ORC6 – Origin recognition complex subunit 6 in Homo sapiens [Q9Y5N6]

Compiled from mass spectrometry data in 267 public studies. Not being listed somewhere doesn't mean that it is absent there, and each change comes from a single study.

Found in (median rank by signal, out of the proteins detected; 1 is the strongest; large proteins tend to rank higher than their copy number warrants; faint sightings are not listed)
* iPSC-derived midbrain progenitor cells | #520 of 6700 (1 study)
* chorionic villi | #410 of 1500 (1 study)
* SK-MEL-147 cells | #1500 of 8000 (1 study)
* BLM cells | #2200 of 7700 (1 study)
* neural stem cells | #2700 of 8400 (2 studies, 2500 to 2800)
* Flp-In 293 cells | #2600 of 7700 (1 study)
* trophectoderm-like cells | #2800 of 8600 (1 study)
* AMO-1 cells | #1600 of 2600 (1 study)
* MD55A3 cells | #2800 of 7700 (1 study)
* embryonic stem cells | #3000 of 9000 (3 studies, 3000 to 3400)
* OCI cells | #1700 of 2900 (1 study)
* Merkel cell carcinoma xenograft tumor (Homo sapiens with Mus musculus) | #3500 of 11000 (1 study)
* HL-60 cells | #2500 of 5600 (2 studies, 2000 to 3100)
* lymphoma cell lines | #3300 of 9100 (1 study)
* VL-17A cells | #2700 of 6100 (1 study)
* T-REx-293 cells | #3300 of 8900 (1 study)
* OV81.2 cells | #3000 of 7200 (1 study)
* NCI-H1975 cells | #3200 of 7900 (1 study)
* SW480 cells | #3200 of 7900 (5 studies, 2900 to 5000)
* MOLT-4 cells | #2700 of 5600 (2 studies, 1800 to 3600)
* CD4+ CAR-T cells | #2600 of 5100 (1 study)
* RKO cells | #3000 of 7000 (5 studies, 2500 to 5000)
* A549-ACE2 cells | #2800 of 6000 (2 studies, 2600 to 3000)
* blastocyst | #2800 of 5800 (1 study)
* HUVEC-CS cells | #2900 of 5900 (1 study)
* A549-ACE2 cells (Homo sapiens with Severe acute respiratory syndrome-related coronavirus) | #2800 of 5700 (1 study)
* OCI-AML3 cells | #2500 of 4300 (1 study)
* RC-K8 cells | #3400 of 7800 (1 study)
* 2-cell embryo | #3000 of 6100 (1 study)
* neural progenitor cells | #3300 of 7500 (2 studies, 2800 to 3900)
* SK-MEL-2 cells | #3200 of 6600 (1 study)
* T-ALL cells | #3400 of 7500 (1 study)
* iPSC-derived cardiac cells | #3300 of 6800 (1 study)
* Kasumi-1 cells | #2600 of 4500 (1 study)
* A375 cells | #3500 of 8000 (3 studies, 3100 to 3700)
* NALM-6 cells | #3600 of 8100 (1 study)
* neuroblastoma cells | #2500 of 3800 (1 study)
* PANC-1 cells | #3600 of 7800 (3 studies, 3200 to 4200)
* EGI-1 cells | #3100 of 5800 (1 study)
* Jurkat cells | #3400 of 6800 (11 studies, middle half 2000 to 4200)
* KM12 cells | #3000 of 5500 (2 studies, 2300 to 3800)
* AC16 cells | #3300 of 6500 (2 studies, 2300 to 4300)
* HEK293 Flp-In cells | #3800 of 8400 (1 study)
* HEK293T cells | #3500 of 7300 (12 studies, middle half 3000 to 4400)
* OVCAR-8 cells | #3400 of 6600 (1 study)
* HCT116 cells | #3500 of 7200 (11 studies, middle half 3000 to 4300)
* SK-N-BE(2) cells | #3400 of 6800 (2 studies, 3200 to 3700)
* AC16 cells (Homo sapiens with Severe acute respiratory syndrome coronavirus 2) | #2800 of 4400 (1 study)
* breast | #3300 of 5900 (1 study)
* QBI-293 cells | #3600 of 7000 (1 study)
* A431 cells | #3800 of 8000 (2 studies, 2600 to 5000)
* NT2-D1 cells | #3000 of 4800 (1 study)
* glioblastoma cells | #3700 of 7200 (1 study)
* OCI-AML2 cells | #2900 of 4400 (1 study)
* HAP1 cells | #3600 of 7100 (9 studies, middle half 3200 to 4200)
* cultured breast cell line | #3600 of 6900 (1 study)
* cancer cell lines | #3800 of 7300 (1 study)
* SH-SY5Y cells | #4000 of 8000 (8 studies, middle half 3700 to 4200)
* A673 cells | #3600 of 6300 (1 study)
* A2780 cells | #3900 of 7600 (2 studies, 3100 to 4700)
* stem cell-derived cerebral organoids | #3400 of 5600 (1 study)
* HaCaT cells (Homo sapiens with Human alphaherpesvirus 1) | #3400 of 5800 (1 study)
* induced pluripotent stem cells | #4000 of 7800 (8 studies, middle half 3800 to 4300)
* H9 embryonic stem cells | #3100 of 4600 (1 study)
* A549-ACE2 cells (Homo sapiens with Severe acute respiratory syndrome coronavirus 2) | #3600 of 6300 (1 study)
* embryoid bodies | #3900 of 7200 (1 study)
* SKOV3-IP1 cells | #3600 of 6300 (1 study)
* T cells | #3000 of 4400 (1 study)
* JeKo-1 cells | #3400 of 5500 (1 study)
* Ishikawa cells | #3800 of 6800 (1 study)
* HCT-15 cells | #3400 of 5400 (1 study)
* SW620 cells | #3800 of 6800 (3 studies, 2400 to 3800)
* HEK293 cells | #3900 of 7100 (22 studies, middle half 3500 to 4600)
* KM12SM cells | #3800 of 6700 (1 study)
* SK-N-BE(2) cells (Homo sapiens with Human alphaherpesvirus 3) | #3500 of 5600 (1 study)
* OCI-Ly1 cells | #4200 of 7900 (1 study)
* ovarian clear cell carcinoma cells | #3700 of 6100 (1 study)
* SNU-C5 cells (Homo sapiens with Escherichia coli) | #4500 of 9100 (1 study)
* Ramos cells | #3800 of 6700 (2 studies, 3200 to 4500)
* U2OS cells | #4200 of 7800 (6 studies, 3000 to 5000)
* GP2d cells | #3700 of 6200 (1 study)
* HT-29 cells | #4300 of 8300 (4 studies, 3000 to 6300)
* 1321N1 cells | #4900 of 11000 (1 study)
* MEL202 R625G-DEG cells | #4200 of 7900 (1 study)
* THP-1 cells | #3800 of 6300 (2 studies, 3600 to 4000)
* SNU-C5 cells | #4300 of 8000 (1 study)
* A549 cells | #4200 of 7700 (6 studies, 3300 to 5300)
* SK-MEL-28 cells | #5000 of 11000 (1 study)
* MCF-7 cells | #4300 of 7800 (3 studies, 4000 to 4400)
* H460 cells | #3900 of 6500 (1 study)
* 22Rv1 cells | #3800 of 6100 (2 studies, 2900 to 4600)
* MIA PaCa-2 cells | #4100 of 7000 (3 studies, 3600 to 4100)
* Huh7 cells | #4600 of 9000 (4 studies, 4300 to 5800)
* osteosarcoma cells | #4100 of 7100 (1 study)
* cervical squamous cell carcinoma cells | #3900 of 6300 (1 study)
* iPSC-derived cardiomyocytes | #5200 of 11000 (1 study)
* CD4+ T cells | #4300 of 7700 (1 study)
* NB4 cells | #3800 of 6000 (1 study)
* NCI-H2030 cells | #3900 of 6200 (1 study)
* colon cancer cells | #3900 of 6100 (1 study)
* HMy2.C1R cells | #4400 of 7700 (1 study)
* prostate cancer cells | #4600 of 8400 (2 studies, 4500 to 4700)
* PC-3 cells | #4800 of 9000 (1 study)
* HepG2 cells | #4600 of 8200 (8 studies, middle half 4000 to 5400)
* MAST109 cells | #4700 of 8700 (1 study)
* U937 cells | #4100 of 6400 (3 studies, 3000 to 4500)
* K562 cells | #4200 of 7000 (11 studies, middle half 3500 to 4700)
* MEG-01 cells | #4400 of 7400 (1 study)
* LPS141 cells | #4200 of 6600 (1 study)
* germinal vesicle oocytes | #4100 of 6000 (1 study)
* PLB-985 cells | #4000 of 5900 (1 study)
* NCI-H1568 cells | #4400 of 7200 (1 study)
* KBM-7 cells | #4600 of 7500 (1 study)
* foreskin fibroblasts | #5000 of 9000 (1 study)
* MM.1S cells | #4400 of 7000 (3 studies, 3700 to 4800)
* HT-1080 cells | #4900 of 8500 (2 studies, 4400 to 5500)
* HFFF-TERT fibroblasts (Homo sapiens with human cytomegalovirus) | #4600 of 7300 (1 study)
* fibroblasts (Homo sapiens with Human betaherpesvirus 5) | #4500 of 6900 (1 study)
* MDA-MB-231 cells | #4700 of 7700 (3 studies, 4100 to 6300)
* giant cell tumor of bone cells | #4500 of 7000 (1 study)
* OECM-1 cells | #4400 of 6700 (1 study)
* A549 cells (Homo sapiens with Simian adenovirus Y25 with Severe acute respiratory syndrome coronavirus 2) | #4300 of 6400 (1 study)
* JJN-3 cells | #5000 of 8400 (1 study)
* DLD-1 cells | #5300 of 9300 (2 studies, 5000 to 5700)
* KM12C cells | #4600 of 6800 (1 study)
* HaCaT cells | #4900 of 7700 (2 studies, 3300 to 6500)
* fibroblasts | #4900 of 7600 (1 study)
* BT-20 cells | #5100 of 8100 (1 study)
* glioma stem cells | #4800 of 7000 (1 study)
* WM239A cells | #4900 of 7200 (1 study)
* SW1990 cells | #4900 of 7000 (1 study)
* SUM159PT cells | #5000 of 7200 (1 study)
* hESC-derived organoids | #5000 of 7200 (1 study)
* Mast97 cells | #5600 of 8700 (1 study)
* NCI-H929 cells | #5600 of 8500 (1 study)
* LP-1 cells | #5700 of 8100 (1 study)
* D283 Med cells | #6200 of 9600 (1 study)
* LNCaP cells | #6000 of 8800 (1 study)
* PSN1 cells | #6100 of 8900 (1 study)
* LS180 cells | #6800 of 11000 (1 study)
* MDA-MB-468 cells | #7100 of 11000 (1 study)

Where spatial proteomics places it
* nucleus | NCI-H1568 cells, NCI-H1975 cells, NCI-H2009 cells
* nucleus/chromatin | U2OS cells

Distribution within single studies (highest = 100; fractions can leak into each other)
* HCC1954 cells 100, HCC1937 cells 85, HCC1569 cells 79, LCC2 cells 77, down to HCC70 cells 57
* CAL-51 cells 100, BT-20 cells 80, HCC38 cells 79, SUM149PT cells 76, down to T47D cells 46
* Kupffer cells 100, liver sinusoidal endothelial cells 3
* embryonic stem cells 100, embryoid bodies 71, foreskin fibroblasts 43
* embryonic stem cells 100, embryoid bodies 60, foreskin fibroblasts 49
* PH5CH hepatocytes 100, HLE cells 95, HuH-6 cells 82, HuH-1 cells 76, down to PLC/PRF/5 cells 44
* SK-MEL-147 cells 100, Jurkat cells 59, NCI-H2030 cells 59, LPS141 cells 58, down to MCF7 cells 16
* PH5CM-LTb1 cells 100, PH5CH-LTm cells 93, PH5CH cells 61, HLE cells 58, down to PLC/PRF/5 cells 27

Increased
* EBV infection (2 days) vs uninfected, in primary B cells isolated from human peripheral blood and cultured: 2.9-fold (n=3)
* EBV infection (4 days) vs uninfected, in primary B cells isolated from human peripheral blood and cultured: 12-fold (n=3)
* EBV infection (7 days) vs uninfected, in primary B cells isolated from human peripheral blood and cultured: 7.7-fold (n=3)
* EBV infection (14 days) vs uninfected, in primary B cells isolated from human peripheral blood and cultured: 5.4-fold (n=3)
* EBV infection (28 days) vs uninfected, in primary B cells isolated from human peripheral blood and cultured: 5.4-fold (n=3)
* BRG1 knockout after 8 months vs early time point, in human HCT116 colorectal cancer cells: 1.4-fold (n=2)
* auxin-induced UPF1 depletion (12 h) vs DMSO, in human HCT116 cells with auxin-inducible degron-tagged UPF1: 1.5-fold (n=3)
* auxin-induced UPF1 depletion (15 h) vs DMSO, in human HCT116 cells with auxin-inducible degron-tagged UPF1: 1.7-fold (n=5)
* auxin-induced UPF1 depletion (18 h) vs DMSO, in human HCT116 cells with auxin-inducible degron-tagged UPF1: 1.6-fold (n=5)
* auxin-induced UPF1 depletion (24 h) vs DMSO, in human HCT116 cells with auxin-inducible degron-tagged UPF1: 1.6-fold (n=4)
* indisulam (24 h) vs DMSO, in human HCT116 cells: 1.7-fold (n=6)
* heat shock vs control, in crude chromatin fraction of human HEK293 cells: 2.5-fold (n=3)
* heat shock followed by recovery vs control, in crude chromatin fraction of human HEK293 cells: 2.5-fold (n=3)
* MLN4924 (2 µM, 6 h) vs DMSO, in human HEK293T cells: 2-fold (n=3)
* MLN4924 (2 µM, 24 h) vs DMSO, in human HEK293T cells: 2.6-fold (n=3)
* MG132 vs DMSO in complete medium, in human HEK293T cells: 3.9-fold (n=4)
* MLN4924 vs DMSO in complete medium, in human HEK293T cells: 2.9-fold (n=4)
* MG132 vs DMSO in cysteine-free medium, in human HEK293T cells: 3.8-fold (n=4)
* narciclasine (24 h) vs DMSO, in human HMC3 microglial cells: 1.7-fold (n=3)
* Torin2 (24 h) vs DMSO, in human HMC3 microglial cells: 1.9-fold (n=3)
* NCGC-6782 (1 µM, 24 h) vs DMSO, in human HT-1080 cells: 1.8-fold (n=4)
* 6 h (S phase) vs 0 h after release from palbociclib arrest, in human hTERT-RPE-1 cells synchronised with palbociclib: 2.2-fold (n=2)
* 10 h (G2) vs 0 h after release from palbociclib arrest, in human hTERT-RPE-1 cells synchronised with palbociclib: 2.4-fold (n=2)
* 15 h (M/early G1) vs 0 h after release from palbociclib arrest, in human hTERT-RPE-1 cells synchronised with palbociclib: 2.3-fold (n=2)
* day 1 vs day 0 of neuronal differentiation, in H9 human embryonic stem cells differentiating into induced neurons by NGN2 induction: 1.5-fold (n=2)
* day 2 vs day 0 of neuronal differentiation, in H9 human embryonic stem cells differentiating into induced neurons by NGN2 induction: 1.5-fold (n=2)
* iPSC 201B7 vs parental dermal fibroblasts, in human induced pluripotent stem cells 201B7 vs human dermal fibroblasts HDF1388 in culture: quantified only in iPSC (n=3)
* day 1 vs day 0 of doxycycline-induced NGN3 differentiation, in human NGN3-inducible iPSC-derived neurons (NGN3m line) differentiated in culture: 1.9-fold (n=3)
* chronic BRAF-inhibitor resistant vs parental, both DMSO-treated, in human K029A melanoma cells: 1.6-fold (n=3)
* pitavastatin plus GGPP vs pitavastatin alone, in BRAF-inhibitor resistant cells, in human K029A melanoma cells: 1.6-fold (n=3)
* large cell carcinoma vs adenocarcinoma, in early-stage non-small cell lung cancer tumours: 1.5-fold (n=22)
* large cell neuroendocrine carcinoma vs adenocarcinoma, in early-stage non-small cell lung cancer tumours: 2-fold (n=10)
* long-term estrogen-deprived (LTED) vs parental, both serum-starved and unstimulated, in human MCF7 breast cancer cells: 1.5-fold (n=3)
* 3 nM carfilzomib (16 h) vs DMSO, in human OPM2 multiple myeloma cells: 1.9-fold (n=3)
* JNJ-64619178 plus indisulam (96 h) vs DMSO, in human PSN1 pancreatic cancer cells: 1.9-fold (n=8)
* VZV infection (48 h) vs uninfected, in human SK-N-BE2 neuroblastoma cells: 1.5-fold (n=12)
* Nutlin-3a (24 h) vs DMSO, in RFX7 knock-out cells, in human U2OS osteosarcoma cells: 2.5-fold (n=10)

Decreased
* 6 Gy irradiation (48 h) vs untreated, in PBRM1 knockout cells, in human 1BR3-hTERT immortalized fibroblasts: 9.9-fold (n=2)
* vemurafenib (24 h) vs untreated, in human A375 melanoma cells: 2.1-fold (n=3)
* gefitinib (24 h) vs untreated, both with control siRNA, in human A431 epidermoid carcinoma cells: 1.3-fold (n=3)
* gefitinib (48 h) vs untreated, both with control siRNA, in human A431 epidermoid carcinoma cells: 1.7-fold (n=3)
* gefitinib (48 h) vs untreated, both with BCL6 siRNA, in human A431 epidermoid carcinoma cells: 1.5-fold (n=3)
* PR8 wild-type influenza A virus infection vs mock, in human A549 cells: 1.5-fold (n=6)
* A. baumannii outer membrane vesicles (100 μg/ml, 3 h) vs PBS, in human A549 lung epithelial cells: 1.6-fold (n=5)
* SARS-CoV-2 infection (24 h) vs mock, in human A549-ACE2 cells: 1.8-fold (n=4)
* SARS-CoV-2 infection (24 h) vs uninfected, in human A549-ACE2 cells: 1.4-fold (n=2)
* 20 µM E2 vs untreated, in human BT474 breast cancer cells: 6.6-fold (n=4)
* cortical organoids (IDMA medium) vs undifferentiated iPSCs, in 10-week cortical organoids differentiated from human induced pluripotent stem cells vs human induced pluripotent stem cells (UCLiOO017-A-1 line): quantified only in iPSC (n=3)
* Torin plus ATR inhibitor vs Torin alone, in cultured human cells (FamB set): 1.5-fold (n=4)
* 14 days of differentiation (PBS) vs undifferentiated, in human neural stem cells differentiated in culture for 14 days vs human neural stem cells in culture: 2.5-fold (n=3)
* embryoid body differentiation vs undifferentiated stem cells, in embryoid bodies differentiated from human H9 embryonic stem cells vs human H9 embryonic stem cells: 1.4-fold (n=3)
* embryoid body differentiation vs undifferentiated stem cells, in embryoid bodies differentiated from human HS980 embryonic stem cells vs human HS980 embryonic stem cells: 1.7-fold (n=3)
* 5 µM FRB44 vs untreated, in patient-derived GNS166 glioma stem cells cultured as adherent neural stem cell cultures: 1.8-fold (n=4)
* 5 µM FRB56 vs untreated, in patient-derived GNS166 glioma stem cells cultured as adherent neural stem cell cultures: 1.6-fold (n=4)
* YRDC knockdown vs control knockdown, both in high threonine medium, in human GSC456 glioblastoma stem cells: 1.3-fold (n=4)
* gefitinib-resistant HCC827/GR vs parental HCC827, in human HCC827 lung adenocarcinoma cells: quantified only in HCC827 parental (n=3)
* TGFB1 (10 ng/mL, 48 h) vs untreated, in human HCCLM3 hepatocellular carcinoma cells: 4-fold (n=3)
* BI03058451 (1 µM, 24 h) vs DMSO, in human HEK293 cells: 2.1-fold (n=3)
* cycloheximide (100 µg/ml, 24 h) vs DMSO, in human HEK293 cells: 2-fold (n=3)
* CC-885 (1 µM, 24 h) vs DMSO, in human HEK293 cells: 2-fold (n=3)
* doxycycline-induced SPG7 E409Q vs uninduced (DMSO), in human HEK cells with inducible His-tagged SPG7: 1.7-fold (n=5)
* venetoclax-azacitidine resistant subline vs parental, in human HL-60 acute myeloid leukemia cells: 1.6-fold (n=4)
* RSL3 vs vehicle (DMSO), in human HT-1080 fibrosarcoma cells: 1.4-fold (n=3)
* PHD2 and GSTP1 double knockout vs control, in human HT29 colorectal cancer cells: 1.9-fold (n=3)
* MERS-CoV infection (24 h) vs mock, in human Huh7 hepatoma cells: 1.5-fold (n=3)
* replicative senescent vs proliferative, in NP-40-insoluble fraction of human IMR90 lung fibroblasts: quantified only in Proliferative (n=4)
* replicative senescent vs proliferative, both ATP-supplemented, in NP-40-insoluble fraction of human IMR90 lung fibroblasts: 3.2-fold (n=4)
* Inflachromene (5 days) vs untreated, in proliferative early-passage human IMR90 lung fibroblasts: quantified only in untreated (n=3)
* DMAG-17 (3 days) vs untreated, in proliferative early-passage human IMR90 lung fibroblasts: quantified only in untreated (n=3)
* serum starvation (0.01% FBS, 1 day) vs complete medium, in proliferative early-passage human IMR90 lung fibroblasts: quantified only in untreated (n=3)
* replicative senescent vs proliferative cells, in human IMR90 lung fibroblasts: 1.5-fold (n=4)
* replicative senescence vs proliferative cells, in human IMR90 lung fibroblasts: 2.6-fold (n=4)
* replicative senescence vs proliferative, in human IMR90 lung fibroblasts: 1.5-fold (n=4)
* replicative senescence vs proliferative, both treated with 8 uM Bortezomib for 4 h, in human IMR90 lung fibroblasts: 1.5-fold (n=4)
* induced hepatocytes vs iPSCs, both control, in induced hepatocytes differentiated from human iPSCs in culture vs human induced pluripotent stem cells: quantified only in iPSC control (n=5)
* Ngn2-induced neurons (18 days) vs hiPSCs, in human hiPSC-derived Ngn2-induced neurons vs human hiPSCs: 5.3-fold (n=2)
* ATG12 knockout vs wild type, in day-12 induced neurons derived from human H9 embryonic stem cells: 1.3-fold (n=3)
* day 7 of neuronal induction vs undifferentiated iPSCs, in human iPSC-derived cells carrying doxycycline-inducible NGN2, cultured feeder-free: quantified only in iPSC (n=3)
* iPSC-derived endothelial cells (day 21) vs undifferentiated iPSCs, in human iPSC-derived endothelial cells vs human induced pluripotent stem cells: quantified only in iPSC (n=3)
* day 17 of differentiation vs day 0, in human induced pluripotent stem cells differentiated into keratinocytes in culture: 5.5-fold (n=5)
* day 7 of neuronal differentiation vs undifferentiated iPSCs, in human KOLF2.1J iPSCs differentiated into neurons in culture: 5.3-fold (n=5)
* day 10 of neuronal differentiation vs undifferentiated iPSCs, in human KOLF2.1J iPSCs differentiated into neurons in culture: 6.2-fold (n=5)
* day 21 of neuronal differentiation vs undifferentiated iPSCs, in human KOLF2.1J iPSCs differentiated into neurons in culture: 6.9-fold (n=5)
* day 28 of neuronal differentiation vs undifferentiated iPSCs, in human KOLF2.1J iPSCs differentiated into neurons in culture: quantified only in day 0 (n=5)
* day 5 vs day 0 of doxycycline-induced NGN3 differentiation, in human NGN3-inducible iPSC-derived neurons (NGN3m line) differentiated in culture: quantified only in Day 0 (n=3)
* day 5 vs day 3 of doxycycline-induced NGN3 differentiation, in human NGN3-inducible iPSC-derived neurons (NGN3m line) differentiated in culture: quantified only in Day 3 (n=3)
* day 7 of differentiation vs day 0 iPSCs, in human Ff-I01 iPSCs differentiated into hepatocyte-like cells in 2D culture: 1.7-fold (n=3)
* day 9 of differentiation vs day 0 iPSCs, in human Ff-I01 iPSCs differentiated into hepatocyte-like cells in 2D culture: 1.6-fold (n=3)
* day 11 of differentiation vs day 0 iPSCs, in human Ff-I01 iPSCs differentiated into hepatocyte-like cells in 2D culture: 2.8-fold (n=3)
* day 13 of differentiation vs day 0 iPSCs, in human Ff-I01 iPSCs differentiated into hepatocyte-like cells in 2D culture: 4.1-fold (n=3); this study has 2 more such comparisons
* pitavastatin (24 h) vs DMSO, in BRAF-inhibitor resistant cells, in human K029A melanoma cells: 1.9-fold (n=3)
* LIN28A overexpression vs empty vector, in human K562 cells stably transduced with a lentiviral vector: 1.6-fold (n=3)
* day 15 of differentiation vs day 0, wild type, in human LUHMES cells differentiated towards neurons in culture: quantified only in WT day 0 (n=3)
* palbociclib (7 days) vs DMSO, in serum-containing medium, in human MDA-MB-231 breast cancer cells: 3-fold (n=2)
* palbociclib (7 days) vs DMSO, serum-free medium for the last 24 h, in human MDA-MB-231 breast cancer cells: 2.2-fold (n=3)
* JPH203 vs untreated, in human MIA PaCa-2 pancreatic cancer cells: 2.1-fold (n=3)
* palbociclib (24 h) vs DMSO, in human MM.1S multiple myeloma cells: 3.3-fold (n=2)
* YKL-06-102 (24 h) vs DMSO, in human MM.1S multiple myeloma cells: 2.9-fold (n=2)
* dexamethasone vs solvent control, in human MM1.S multiple myeloma cells: 2.7-fold (n=4)
* dexamethasone plus spironolactone 10 µM vs solvent control, in human MM1.S multiple myeloma cells: 3.2-fold (n=4)
* E14 (1 µM, 18 h) vs DMSO, in human MM.1S multiple myeloma cells: 6.5-fold (n=4)
* PMA (96 h) vs untreated, in human MO3.13 oligodendroglial cell line: 1.5-fold (n=3)
* 100 nM crenolanib vs DMSO control, in human MOLM-14 acute myeloid leukemia cells: 1.5-fold (n=3)
* crenolanib plus HPI-1 combination vs DMSO control, in human MOLM-14 acute myeloid leukemia cells: 3.4-fold (n=3)
* IFN-γ (48 h) vs no IFN-γ, both with negative control siRNA, in human NCI-H1944 lung adenocarcinoma cells: 1.4-fold (n=3)
* IFN-γ (48 h) vs no IFN-γ, both with PTP4A1 siRNA, in human NCI-H1944 lung adenocarcinoma cells: 1.6-fold (n=3)
* doxycycline-induced CDS2 knockout vs DMSO vehicle, in human OMM2.5 uveal melanoma cells expressing Cas9 with a doxycycline-inducible CDS2 sgRNA: 3-fold (n=3)
* wheldone (1 µM, 24 h) vs DMSO, in human OV81.2 ovarian cancer cells: 1.6-fold (n=3)
* MEK inhibitor (72 h) vs DMSO, in human high-grade serous ovarian cancer cells: quantified only in DMSO (n=3)
* RMC-7977 (24 h) vs DMSO, in human PANC-1 pancreatic cancer cells: 2-fold (n=3)
* RMC-7977 (168 h) vs DMSO, in human PANC-1 pancreatic cancer cells: 2.5-fold (n=3)
* sotorasib (3 days) vs DMSO, in human pancreatic ductal adenocarcinoma cells: 2.1-fold (n=3)
* compound T (48 h) vs DMSO, in human PC3 cells: 6.7-fold (n=3)
* ZNF217 knockout vs wild type, in human RC-K8 lymphoma cell clones: 2.2-fold (n=4)
* FT671 vs DMSO, undifferentiated, in human SH-SY5Y neuroblastoma cells: 1.5-fold (n=3)
* retinoic acid in 10% FBS for 6 days vs undifferentiated, in human SH-SY5Y neuroblastoma cells: 1.8-fold (n=3)
* retinoic acid then retinoic acid plus TPA in 10% FBS for 6 days vs undifferentiated, in human SH-SY5Y neuroblastoma cells: 2.3-fold (n=3)
* retinoic acid then retinoic acid plus TPA in 3% FBS for 6 days vs undifferentiated, in human SH-SY5Y neuroblastoma cells: 1.9-fold (n=3)
* differentiation for 10 days vs undifferentiated, wild type, in human SH-SY5Y neuroblastoma cells: quantified only in WT undifferentiated (n=3)
* hypoxia vs normoxia, both at pH 6.4, in human SW1222 colorectal cancer cells: 3.7-fold (n=3)
* Pladienolide B (1.5 nM, 48 h) vs untreated, in human SW620 colorectal adenocarcinoma cells: 1.5-fold (n=3)
* 2% DMSO vs N2B27 medium without DMSO, in human naive pluripotent stem cells differentiated in 2D culture toward trophectoderm: 1.6-fold
* EL133 vs DMSO, in human U2OS cells: 2.8-fold (n=4)
* Bardoxolone vs DMSO, in human U2OS cells: 1.7-fold (n=4)
* EL133 vs Bardoxolone, in human U2OS cells: 1.7-fold (n=4)
* DON vs untreated, in human U937 promonocytic cells: 1.5-fold (n=3)
* DON plus prostratin vs untreated, in human U937 promonocytic cells: 1.4-fold (n=3)
* 100 mM ethanol for 48 h vs untreated, in human VL-17A cells (HepG2 derivative overexpressing alcohol dehydrogenase and CYP2E1): 2.3-fold (n=5)

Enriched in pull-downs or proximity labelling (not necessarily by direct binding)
* MYB ChIP vs IgG ChIP, both DMSO-treated, in ChIP pull-downs of crosslinked chromatin from human Jurkat cells: quantified only in DMSO MYB (n=4)

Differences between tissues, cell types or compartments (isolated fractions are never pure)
* foreskin fibroblasts vs H9 embryonic stem cells, in Homo sapiens: 2.2-fold lower (n=3)
* foreskin fibroblasts vs HS980 embryonic stem cells, in Homo sapiens: 2-fold lower (n=3)
* HepG2 cells vs PH5CH hepatocytes, in Homo sapiens: 1.6-fold lower (n=3)

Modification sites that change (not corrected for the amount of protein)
* T195 phosphorylation (Q9Y5N6): hypoxia and glucose deprivation vs normoxia and glucose-replete, in human 5637 bladder cancer cells: 3.5-fold lower (n=3)
* T195 phosphorylation (Q9Y5N6): 30 min anti-IgM stimulation vs unstimulated, both with DMSO solvent, in human BL-2 Burkitt lymphoma cells: 1.6-fold lower (n=2)
* T195 phosphorylation (Q9Y5N6): MRTX1257 (24 h) vs DMSO, in human NCI-H358 lung cancer cells: 3-fold lower (n=4)
* T195 phosphorylation (Q9Y5N6): Salmonella infection (30 min) vs uninfected, in human HCT116 cells: 2.3-fold lower (n=3)
* T195 phosphorylation (Q9Y5N6): Salmonella infection (2 h) vs uninfected, in human HCT116 cells: 1.9-fold lower (n=3)
* T195 phosphorylation (Q9Y5N6): activation for 15 min vs unstimulated, in human Jurkat T cells: 1.7-fold lower (n=3)
* T195 phosphorylation (Q9Y5N6): MRTX1257 (24 h) vs DMSO, in human MIA PaCa-2 pancreatic cancer cells: 2.2-fold lower (n=4)
* T195 phosphorylation (Q9Y5N6): USP7 inhibitor (2 h) vs untreated, in human retinal pigment epithelial cells: 1.4-fold lower (n=3)
* T195 phosphorylation (Q9Y5N6): DYRK1B-SFB overexpression (doxycycline, 36 h) vs DYRK1B control line, in human RPE1 epithelial cells: 3-fold lower (n=2)
* T195 phosphorylation (Q9Y5N6): DYRK1A(WT)-SFB overexpression vs parental, in human RPE-1 retinal pigment epithelial cells: 5.8-fold lower (n=4)
* T195 phosphorylation (Q9Y5N6): kinase-dead DYRK1A(K188R)-SFB vs wild-type DYRK1A-SFB overexpression, in human RPE-1 retinal pigment epithelial cells: 5.2-fold higher (n=4)
* T195 phosphorylation (Q9Y5N6): 8 days vs 0 min of differentiation, in human pluripotent stem cells differentiating into cerebral organoids: 1.5-fold lower (n=4)
* T195 phosphorylation (Q9Y5N6): MRTX1257 (24 h) vs DMSO, in human SW837 colorectal cancer cells: 1.5-fold lower (n=4)
* T195 phosphorylation (Q9Y5N6): MRTX1257 (72 h) vs DMSO, in human SW837 colorectal cancer cells: 1.4-fold lower (n=4)